== ALB4 (ALBINO3-like protein 1, chloroplastic), Arabidopsis thaliana [Q9FYL3] ==

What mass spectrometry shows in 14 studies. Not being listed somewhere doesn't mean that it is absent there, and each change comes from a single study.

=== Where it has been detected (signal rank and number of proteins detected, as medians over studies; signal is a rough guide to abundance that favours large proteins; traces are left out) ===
seed — no. 2100 of 7800 (1 study)
dry seed — no. 1400 of 2800 (1 study)
whole plant — no. 2900 of 7500 (2 studies, 2800 to 3100)
shoot — no. 2200 of 3700 (1 study)
seedling — no. 2800 of 5400 (4 studies, 2300 to 4000)
leaf — no. 2300 of 3700 (1 study)

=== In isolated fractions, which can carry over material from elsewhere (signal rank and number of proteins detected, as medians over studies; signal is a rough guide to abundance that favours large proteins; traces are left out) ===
shoot, thylakoids — no. 600 of 2600 (1 study)
chloroplasts — no. 820 of 3700 (1 study)
seed, polysomes — no. 1300 of 5300 (1 study)

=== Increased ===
carbon starvation vs control with carbon, in Arabidopsis thaliana Col-0 plants: 4.6× (n=4)

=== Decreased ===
imbibed (48 h) vs after-ripened seeds, monosomal fraction, in seeds of Arabidopsis thaliana accession Col-0: 5.3× (n=3)
carbon starvation vs control with carbon, in atg5 knockout, in Arabidopsis thaliana plants: 13× (n=4)